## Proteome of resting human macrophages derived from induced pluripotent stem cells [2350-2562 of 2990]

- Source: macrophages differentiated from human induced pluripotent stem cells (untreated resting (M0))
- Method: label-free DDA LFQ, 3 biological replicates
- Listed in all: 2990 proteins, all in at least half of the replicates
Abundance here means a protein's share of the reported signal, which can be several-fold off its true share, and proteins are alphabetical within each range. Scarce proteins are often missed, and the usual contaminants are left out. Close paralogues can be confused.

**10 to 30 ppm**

| Symbol | Name |
| --- | --- |
| AAK1 | AP2-associated protein kinase 1 |
| ABCD3 | ATP-binding cassette sub-family D member 3 |
| ABHD11 | sn-1-specific diacylglycerol lipase ABHD11 |
| ACYP2 | Acylphosphatase-2 |
| AFDN | Afadin |
| AGPAT5 | 1-acyl-sn-glycerol-3-phosphate acyltransferase epsilon |
| AP1G2 | AP-1 complex subunit gamma-like 2 |
| APOOL | MICOS complex subunit MIC27 |
| ARFGEF1 | Brefeldin A-inhibited guanine nucleotide-exchange protein 1 |
| ARHGEF40 | Rho guanine nucleotide exchange factor 40 |
| ARHGEF6 | Rho guanine nucleotide exchange factor 6 |
| ARPIN | Arpin |
| ASCC3 | Activating signal cointegrator 1 complex subunit 3 |
| BABAM2 | BRISC and BRCA1-A complex member 2 |
| BAIAP2 | BAR/IMD domain-containing adapter protein 2 |
| BORCS6 | BLOC-1-related complex subunit 6 |
| BPHL | Serine hydrolase BPHL |
| C1QC | Complement C1q subcomponent subunit C |
| CHTOP | Chromatin target of PRMT1 protein |
| CIAO2A | Cytosolic iron-sulfur assembly component 2A |
| CMAS | N-acylneuraminate cytidylyltransferase |
| COL6A1 | Collagen alpha-1(VI) chain |
| COMMD4 | COMM domain-containing protein 4 |
| COMMD7 | COMM domain-containing protein 7 |
| COMMD9 | COMM domain-containing protein 9 |
| COPS6 | COP9 signalosome complex subunit 6 |
| CPSF1 | Cleavage and polyadenylation specificity factor subunit 1 |
| CPSF3 | Cleavage and polyadenylation specificity factor subunit 3 |
| CRAT | Carnitine O-acetyltransferase |
| CSNK1A1 | Casein kinase I isoform alpha |
| CSTF3 | Cleavage stimulation factor subunit 3 |
| CTNNBL1 | Beta-catenin-like protein 1 |
| CUL3 | Cullin-3 |
| CUL4A | Cullin-4A |
| CYBRD1 | Plasma membrane ascorbate-dependent reductase CYBRD1 |
| DAGLB | Diacylglycerol lipase-beta |
| DAZAP1 | DAZ-associated protein 1 |
| DCTD | Deoxycytidylate deaminase |
| DCTN6 | Dynactin subunit 6 |
| DDX18 | ATP-dependent RNA helicase DDX18 |
| DGAT1 | Diacylglycerol O-acyltransferase 1 |
| DGKA | Diacylglycerol kinase alpha |
| DGLUCY | D-glutamate cyclase, mitochondrial |
| DHRS7B | Dehydrogenase/reductase SDR family member 7B |
| DHTKD1 | 2-oxoadipate dehydrogenase complex component E1 |
| DHX30 | ATP-dependent RNA helicase DHX30 |
| DIABLO | Diablo IAP-binding mitochondrial protein |
| DMXL2 | DmX-like protein 2 |
| DNAJB6 | DnaJ homolog subfamily B member 6 |
| DOCK7 | Dedicator of cytokinesis protein 7 |
| EEF1E1 | Eukaryotic translation elongation factor 1 epsilon-1 |
| EIF2B3 | Translation initiation factor eIF2B subunit gamma |
| EIPR1 | EARP and GARP complex-interacting protein 1 |
| ELMOD2 | ELMO domain-containing protein 2 |
| EXOC8 | Exocyst complex component 8 |
| FAM3C | Protein FAM3C |
| FCGR1A/FCGR1BP | High affinity immunoglobulin gamma Fc receptor I |
| FGD2 | FYVE, RhoGEF and PH domain-containing protein 2 |
| FGD4 | FYVE, RhoGEF and PH domain-containing protein 4 |
| FIP1L1 | Pre-mRNA 3'-end-processing factor FIP1 |
| FN3K | Fructosamine-3-kinase |
| FOLR2 | Folate receptor beta |
| GALNT7 | N-acetylgalactosaminyltransferase 7 |
| GCLM | Glutamate--cysteine ligase regulatory subunit |
| GIPC1 | PDZ domain-containing protein GIPC1 |
| GLA | Alpha-galactosidase A |
| GLYR1 | Cytokine-like nuclear factor N-PAC |
| GNAQ | Guanine nucleotide-binding protein G(q) subunit alpha |
| GNPTAB | N-acetylglucosamine-1-phosphotransferase subunits alpha/beta |
| GOLPH3 | Golgi phosphoprotein 3 |
| GOSR1 | Golgi SNAP receptor complex member 1 |
| GPAT3 | Glycerol-3-phosphate acyltransferase 3 |
| GSK3B | Glycogen synthase kinase-3 beta |
| GTPBP4 | GTP-binding protein 4 |
| HECTD1 | E3 ubiquitin-protein ligase HECTD1 |
| HINT2 | Adenosine 5'-monophosphoramidase HINT2 |
| HINT3 | Adenosine 5'-monophosphoramidase HINT3 |
| HOOK3 | Protein Hook homolog 3 |
| HTATIP2 | Protein HTATIP2 |
| HTATSF1 | 17S U2 SnRNP complex component HTATSF1 |
| HVCN1 | Voltage-gated hydrogen channel 1 |
| IAH1 | Isoamyl acetate-hydrolyzing esterase 1 homolog |
| IK | Protein Red |
| ITPRIP | Inositol 1,4,5-trisphosphate receptor-interacting protein |
| ITSN2 | Intersectin-2 |
| IVNS1ABP | Influenza virus NS1A-binding protein |
| KIF13B | Kinesin-like protein KIF13B |
| KIF1B | Kinesin-like protein KIF1B |
| KIFBP | KIF-binding protein |
| LAIR1 | Leukocyte-associated immunoglobulin-like receptor 1 |
| LPCAT3 | Lysophospholipid acyltransferase 5 |
| LRRC40 | Leucine-rich repeat-containing protein 40 |
| LRSAM1 | E3 ubiquitin-protein ligase LRSAM1 |
| LUC7L3 | Luc7-like protein 3 |
| MAIP1 | m-AAA protease-interacting protein 1, mitochondrial |
| MAN2A1 | Alpha-mannosidase 2 |
| MAP2K4 | Dual specificity mitogen-activated protein kinase kinase 4 |
| MCU | Calcium uniporter protein, mitochondrial |
| MOB3A | MOB kinase activator 3A |
| MRPL23 | Large ribosomal subunit protein uL23m |
| MRPL24 | Large ribosomal subunit protein uL24m |
| MRPL27 | Large ribosomal subunit protein bL27m |
| MRPL9 | Large ribosomal subunit protein bL9m |
| MRPS15 | Small ribosomal subunit protein uS15m |
| MRPS28 | Small ribosomal subunit protein bS1m |
| MTMR14 | Phosphatidylinositol-3,5-bisphosphate 3-phosphatase MTMR14 |
| MTOR | Serine/threonine-protein kinase mTOR |
| MTR | Methionine synthase |
| MTX2 | Metaxin-2 |
| MYO5A | Unconventional myosin-Va |
| NAA25 | N-alpha-acetyltransferase 25, NatB auxiliary subunit |
| NADK | NAD kinase |
| NAT10 | RNA cytidine acetyltransferase |
| NAXD | ATP-dependent (S)-NAD(P)H-hydrate dehydratase |
| NCBP1 | Nuclear cap-binding protein subunit 1 |
| NDUFAB1 | Acyl carrier protein, mitochondrial |
| NDUFB6 | NADH dehydrogenase [ubiquinone] 1 beta subcomplex subunit 6 |
| NIFK | MKI67 FHA domain-interacting nucleolar phosphoprotein |
| NMNAT1 | Nicotinamide/nicotinic acid mononucleotide adenylyltransferase 1 |
| NQO1 | NAD(P)H dehydrogenase [quinone] 1 |
| NT5DC1 | 5'-nucleotidase domain-containing protein 1 |
| NUBP2 | Cytosolic Fe-S cluster assembly factor NUBP2 |
| NUDT2 | Bis(5'-nucleosyl)-tetraphosphatase [asymmetrical] |
| NUP85 | Nuclear pore complex protein Nup85 |
| OGA | Protein O-GlcNAcase |
| OS9 | Protein OS-9 |
| OSBPL9 | Oxysterol-binding protein-related protein 9 |
| OSGEP | tRNA N6-adenosine threonylcarbamoyltransferase |
| OXA1L | Mitochondrial inner membrane protein OXA1L |
| PARP9 | Protein mono-ADP-ribosyltransferase PARP9 |
| PDCD11 | Protein RRP5 homolog |
| PDIA5 | Protein disulfide-isomerase A5 |
| PDLIM2 | PDZ and LIM domain protein 2 |
| PDLIM7 | PDZ and LIM domain protein 7 |
| PDPR | Pyruvate dehydrogenase phosphatase regulatory subunit, mitochondrial |
| PDS5A | Sister chromatid cohesion protein PDS5 homolog A |
| PELP1 | Proline-, glutamic acid- and leucine-rich protein 1 |
| PFKM | ATP-dependent 6-phosphofructokinase, muscle type |
| PI4KA | Phosphatidylinositol 4-kinase alpha |
| PIGT | GPI-anchor transamidase component PIGT |
| PIK3CD | Phosphatidylinositol 4,5-bisphosphate 3-kinase catalytic subunit delta isoform |
| PIP4K2C | Phosphatidylinositol 5-phosphate 4-kinase type-2 gamma |
| PML | Protein PML |
| PNKP | Bifunctional polynucleotide phosphatase/kinase |
| POGLUT3 | Protein O-glucosyltransferase 3 |
| POLR2A | DNA-directed RNA polymerase II subunit RPB1 |
| POLR2H | DNA-directed RNA polymerases I, II, and III subunit RPABC3 |
| PPFIA1 | Liprin-alpha-1 |
| PPIP5K2 | Inositol hexakisphosphate and diphosphoinositol-pentakisphosphate kinase 2 |
| PPM1B | Protein phosphatase 1B |
| PPP4C | Serine/threonine-protein phosphatase 4 catalytic subunit |
| PPP4R3A | Serine/threonine-protein phosphatase 4 regulatory subunit 3A |
| RAB38 | Ras-related protein Rab-38 |
| RAB3GAP1 | Rab3 GTPase-activating protein catalytic subunit |
| RABEP1 | Rab GTPase-binding effector protein 1 |
| RAPGEF1 | Rap guanine nucleotide exchange factor 1 |
| ROCK2 | Rho-associated protein kinase 2 |
| S100A10 | Protein S100-A10 |
| SCD | Stearoyl-CoA desaturase |
| SDF2L1 | Stromal cell-derived factor 2-like protein 1 |
| SEH1L | Nucleoporin SEH1 |
| SELENOF | Selenoprotein F |
| SERF2 | Small EDRK-rich factor 2 |
| SHPK | Sedoheptulokinase |
| SIPA1 | Signal-induced proliferation-associated protein 1 |
| SLC30A1 | Proton-coupled zinc antiporter SLC30A1 |
| SLC35B2 | Adenosine 3'-phospho 5'-phosphosulfate transporter 1 |
| SLTM | SAFB-like transcription modulator |
| SMNDC1 | Survival of motor neuron-related-splicing factor 30 |
| SORBS3 | Vinexin |
| SORT1 | Sortilin |
| SPATS2L | SPATS2-like protein |
| SPINT1 | Kunitz-type protease inhibitor 1 |
| STAT2 | Signal transducer and activator of transcription 2 |
| STX6 | Syntaxin-6 |
| STXBP1 | Syntaxin-binding protein 1 |
| TAB1 | TGF-beta-activated kinase 1 and MAP3K7-binding protein 1 |
| TAF15 | TATA-binding protein-associated factor 2N |
| TBC1D13 | TBC1 domain family member 13 |
| TBC1D2 | TBC1 domain family member 2A |
| TBC1D5 | TBC1 domain family member 5 |
| TBCD | Tubulin-specific chaperone D |
| TBRG4 | FAST kinase domain-containing protein 4 |
| THOC2 | THO complex subunit 2 |
| TIMMDC1 | Complex I assembly factor TIMMDC1, mitochondrial |
| TIMP3 | Metalloproteinase inhibitor 3 |
| TMBIM6 | Bax inhibitor 1 |
| TMEM205 | Transmembrane protein 205 |
| TMEM263 | Transmembrane protein 263 |
| TMEM97 | Sigma intracellular receptor 2 |
| TNC | Tenascin |
| TP53I3 | Quinone oxidoreductase PIG3 |
| TPM2 | Tropomyosin beta chain |
| TPRG1L | Tumor protein p63-regulated gene 1-like protein |
| TRAPPC1 | Trafficking protein particle complex subunit 1 |
| TRIM47 | E3 ubiquitin-protein ligase TRIM47 |
| TRIP12 | E3 ubiquitin-protein ligase TRIP12 |
| TRMT112 | Multifunctional methyltransferase subunit TRM112-like protein |
| TUBB3 | Tubulin beta-3 chain |
| TXLNA | Alpha-taxilin |
| TXNDC9 | Thioredoxin domain-containing protein 9 |
| UBA3 | NEDD8-activating enzyme E1 catalytic subunit |
| UBASH3B | Ubiquitin-associated and SH3 domain-containing protein B |
| UBLCP1 | Ubiquitin-like domain-containing CTD phosphatase 1 |
| UFSP2 | Ufm1-specific protease 2 |
| VAMP7 | Vesicle-associated membrane protein 7 |
| VPS45 | Vacuolar protein sorting-associated protein 45 |
| VTI1A | Vesicle transport through interaction with t-SNAREs homolog 1A |
| VWA8 | von Willebrand factor A domain-containing protein 8 |
| WDR26 | WD repeat-containing protein 26 |
| YARS2 | Tyrosine--tRNA ligase, mitochondrial |
| ZFYVE16 | Zinc finger FYVE domain-containing protein 16 |
| ZNF706 | Zinc finger protein 706 |